# Lipids of whole kidney from untreated db/m control mice, negative ion mode [1-221 of 442]

Whole kidneys from db/m mice were analysed. These mice are the lean, non-diabetic controls for the db/db leptin-receptor mutant used to model type 2 diabetic nephropathy. The animals had wild-type eNOS and received no treatment. Lipid extracts of the frozen tissue were run by reversed-phase LC-MS/MS in negative ion mode, which favours acidic and ethanolamine phospholipids.

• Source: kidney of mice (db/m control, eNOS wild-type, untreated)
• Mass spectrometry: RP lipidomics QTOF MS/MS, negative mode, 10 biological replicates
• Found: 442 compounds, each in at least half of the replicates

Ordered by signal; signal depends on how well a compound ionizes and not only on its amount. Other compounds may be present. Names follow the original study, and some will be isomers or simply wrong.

| rank | molecule | found in |
| --- | --- | --- |
| 1 | PE 38:4 | 10/10 |
| 2 | PE 38:6 | 10/10 |
| 3 | PS 38:4 | 10/10 |
| 4 | PE P-38:6 | 10/10 |
| 5 | PE 38:5 | 10/10 |
| 6 | PE 40:6 | 10/10 |
| 7 | PE P-40:6 | 10/10 |
| 8 | PE 36:4 | 10/10 |
| 9 | PE 36:5 | 10/10 |
| 10 | PC 38:6 | 10/10 |
| 11 | CL 74:9 | 10/10 |
| 12 | PS 40:6 | 10/10 |
| 13 | PE P-36:4 | 10/10 |
| 14 | PE 40:7 | 10/10 |
| 15 | PE P-38:4 | 10/10 |
| 16 | PE P-38:5 | 10/10 |
| 17 | PC 32:0 | 10/10 |
| 18 | PE 36:2 | 10/10 |
| 19 | PE 36:3 | 10/10 |
| 20 | PE 38:3 | 10/10 |
| 21 | PS 36:2 | 10/10 |
| 22 | PC 34:2 | 10/10 |
| 23 | PI 38:4 | 10/10 |
| 24 | LPE 18:0 | 10/10 |
| 25 | PE 40:8 | 10/10 |
| 26 | PG 36:2 | 10/10 |
| 27 | LPE 22:6 | 10/10 |
| 28 | PG 44:12 | 10/10 |
| 29 | PG 34:1 | 10/10 |
| 30 | PC 34:1 | 10/10 |
| 31 | PC 36:4 | 10/10 |
| 32 | PS 38:3 | 10/10 |
| 33 | PI 34:1 | 10/10 |
| 34 | PS 40:5 | 10/10 |
| 35 | PE P-40:5 | 10/10 |
| 36 | PE 40:5 | 10/10 |
| 37 | PE 36:1 | 10/10 |
| 38 | PE 34:2 | 10/10 |
| 39 | PE P-42:6 | 10/10 |
| 40 | PI 40:6 | 10/10 |
| 41 | PE 34:1 | 10/10 |
| 42 | PC 36:2 | 10/10 |
| 43 | PC 40:6 | 10/10 |
| 44 | LPE 20:4 | 10/10 |
| 45 | CL 74:1 | 10/10 |
| 46 | PE P-36:3 | 10/10 |
| 47 | PS 36:4 | 10/10 |
| 48 | PC 38:4 | 10/10 |
| 49 | PE 40:4 | 10/10 |
| 50 | PE P-38:3 | 10/10 |
| 51 | PE 42:10 | 10/10 |
| 52 | PE P-36:2 | 10/10 |
| 53 | PE P-40:4 | 10/10 |
| 54 | PE 38:7 | 10/10 |
| 55 | PE P-36:1 | 10/10 |
| 56 | PC 38:5 | 10/10 |
| 57 | PI 38:3 | 10/10 |
| 58 | PC 36:3 | 10/10 |
| 59 | LPE 16:0 | 10/10 |
| 60 | PE P-34:1 | 10/10 |
| 61 | PE P-36:5 | 10/10 |
| 62 | CL 78:13 | 10/10 |
| 63 | PC 36:1 | 10/10 |
| 64 | LPE 18:1 | 10/10 |
| 65 | PS 38:6 | 10/10 |
| 66 | PE 37:4 | 10/10 |
| 67 | PE 39:7 | 10/10 |
| 68 | PE P-34:2 | 10/10 |
| 69 | PC 36:5 | 10/10 |
| 70 | PI 38:6 | 10/10 |
| 71 | PE 44:12 | 10/10 |
| 72 | CL 76:7 | 10/10 |
| 73 | PE 39:4 | 10/10 |
| 74 | PC 38:7 | 10/10 |
| 75 | PC 34:0 | 10/10 |
| 76 | CL 82:10 | 10/10 |
| 77 | CL 74:3 | 10/10 |
| 78 | PE 38:2 | 10/10 |
| 79 | PC 32:1 | 10/10 |
| 80 | PE 34:0 | 10/10 |
| 81 | PI 36:4 | 10/10 |
| 82 | PS 38:5 | 10/10 |
| 83 | PC 40:8 | 10/10 |
| 84 | PC 35:5 | 10/10 |
| 85 | PC 38:3 | 10/10 |
| 86 | PE 38:1 | 10/10 |
| 87 | PG 32:0 | 10/10 |
| 88 | PC 31:1 | 10/10 |
| 89 | PE 37:5 | 10/10 |
| 90 | PG 34:2 | 10/10 |
| 91 | PE 34:3 | 10/10 |
| 92 | PG 44:11 | 10/10 |
| 93 | PS 39:4 | 10/10 |
| 94 | PG 40:8 | 10/10 |
| 95 | PI 40:5 | 10/10 |
| 96 | PC 37:6 | 10/10 |
| 97 | PI 36:2 | 10/10 |
| 98 | PE 39:6 | 10/10 |
| 99 | PI 38:5 | 10/10 |
| 100 | PC 40:7 | 10/10 |
| 101 | PG 40:7 | 10/10 |
| 102 | CL 70:5 | 10/10 |
| 103 | PG 38:6 | 10/10 |
| 104 | PE P-38:2 | 10/10 |
| 105 | CL 72:7 | 10/10 |
| 106 | CL 80:11 | 10/10 |
| 107 | PA 40:6 | 10/10 |
| 108 | PC 30:0 | 10/10 |
| 109 | CL 76:9 | 10/10 |
| 110 | PE P-42:5 | 10/10 |
| 111 | PE 36:0 | 10/10 |
| 112 | PG 38:4 | 10/10 |
| 113 | CL 84:14 | 10/10 |
| 114 | PC 34:3 | 10/10 |
| 115 | PE 40:9 | 10/10 |
| 116 | PC 40:5 | 10/10 |
| 117 | PE P-40:3 | 10/10 |
| 118 | CL 84:11 | 10/10 |
| 119 | PG 36:1 | 10/10 |
| 120 | PE P-38:1 | 10/10 |
| 121 | PE 41:6 | 10/10 |
| 122 | PE 36:6 | 10/10 |
| 123 | PI 34:2 | 10/10 |
| 124 | PE 32:0 | 10/10 |
| 125 | PE P-34:0 | 10/10 |
| 126 | CL 80:12 | 10/10 |
| 127 | PI 36:3 | 10/10 |
| 128 | CL 82:8 | 10/10 |
| 129 | CL 74:11 | 10/10 |
| 130 | PE 35:2 | 10/10 |
| 131 | CL 70:1 | 10/10 |
| 132 | CerP 42:1 | 10/10 |
| 133 | CerP 42:2 | 10/10 |
| 134 | PG 36:4 | 10/10 |
| 135 | LPE 18:2 | 10/10 |
| 136 | PE 40:10 | 10/10 |
| 137 | CL 76:5 | 10/10 |
| 138 | PC 39:5 | 10/10 |
| 139 | PE 42:4 | 10/10 |
| 140 | PS 40:7 | 10/10 |
| 141 | PC 39:7 | 10/10 |
| 142 | PC 37:7 | 10/10 |
| 143 | CL 84:13 | 10/10 |
| 144 | PE 35:4 | 10/10 |
| 145 | CL 72:8 | 10/10 |
| 146 | LPE 22:5 | 10/10 |
| 147 | PS 34:2 | 10/10 |
| 148 | PC 35:4 | 10/10 |
| 149 | PG 36:3 | 10/10 |
| 150 | CL 74:5 | 10/10 |
| 151 | PE 42:7 | 10/10 |
| 152 | PE 42:6 | 10/10 |
| 153 | PS 40:4 | 10/10 |
| 154 | CL 72:6 | 10/10 |
| 155 | PE 44:4 | 10/10 |
| 156 | LPE 20:5 | 10/10 |
| 157 | PG 38:5 | 10/10 |
| 158 | PC 38:2 | 10/10 |
| 159 | PC 42:10 | 10/10 |
| 160 | CL 80:9 | 10/10 |
| 161 | PE 32:1 | 10/10 |
| 162 | CL 76:11 | 10/10 |
| 163 | PS 41:6 | 10/10 |
| 164 | CL 78:8 | 10/10 |
| 165 | CL 82:13 | 10/10 |
| 166 | PG 40:5 | 10/10 |
| 167 | CL 74:8 | 10/10 |
| 168 | PS 36:5 | 10/10 |
| 169 | CL 72:5 | 10/10 |
| 170 | PG 38:3 | 10/10 |
| 171 | PC 32:2 | 10/10 |
| 172 | CL 78:2 | 10/10 |
| 173 | CL 78:6 | 10/10 |
| 174 | CL 66:1 | 10/10 |
| 175 | PC 42:11 | 10/10 |
| 176 | PC 31:0 | 10/10 |
| 177 | PC 35:3 | 10/10 |
| 178 | CL 78:9 | 10/10 |
| 179 | PG 42:10 | 10/10 |
| 180 | CL 74:7 | 10/10 |
| 181 | PE 40:2 | 10/10 |
| 182 | PA 38:4 | 10/10 |
| 183 | CL 72:3 | 10/10 |
| 184 | CL 80:13 | 10/10 |
| 185 | PG 42:11 | 10/10 |
| 186 | PE 39:5 | 10/10 |
| 187 | PC 38:1 | 10/10 |
| 188 | PE 37:3 | 10/10 |
| 189 | PE 42:8 | 10/10 |
| 190 | PE 44:5 | 10/10 |
| 191 | CL 78:5 | 10/10 |
| 192 | PC 36:7 | 10/10 |
| 193 | PC 39:6 | 10/10 |
| 194 | CL 78:1 | 10/10 |
| 195 | PC 39:8 | 10/10 |
| 196 | PC 44:11 | 10/10 |
| 197 | PS 37:4 | 10/10 |
| 198 | CL 76:3 | 10/10 |
| 199 | PE 37:2 | 10/10 |
| 200 | PE P-32:1 | 10/10 |
| 201 | LPE 17:0 | 10/10 |
| 202 | PE 42:5 | 10/10 |
| 203 | PC 36:6 | 10/10 |
| 204 | PE 42:2 | 10/10 |
| 205 | PE P-36:0 | 10/10 |
| 206 | PE P-34:3 | 10/10 |
| 207 | PE P-32:0 | 10/10 |
| 208 | PE 41:4 | 10/10 |
| 209 | CL 76:12 | 10/10 |
| 210 | PS 37:5 | 10/10 |
| 211 | PG 42:9 | 10/10 |
| 212 | PC 42:6 | 10/10 |
| 213 | PI 40:7 | 10/10 |
| 214 | PC 33:0 | 10/10 |
| 215 | PA 40:7 | 9/10 |
| 216 | PC 30:1 | 10/10 |
| 217 | PC 37:4 | 10/10 |
| 218 | PG 40:6 | 10/10 |
| 219 | PC 44:12 | 10/10 |
| 220 | PG 39:7 | 10/10 |
| 221 | PS 37:2 | 10/10 |

Phosphatidylethanolamines dominate, led by PE 38:4 and PE 38:6, together with PE plasmalogens and phosphatidylserine PS 38:4. These species most likely carry arachidonic or docosahexaenoic acid. Many cardiolipins are detected, with CL 74:9 among the most intense, consistent with the high mitochondrial content of renal tubules. Phosphatidylinositols and phosphatidylglycerols appear at lower intensity.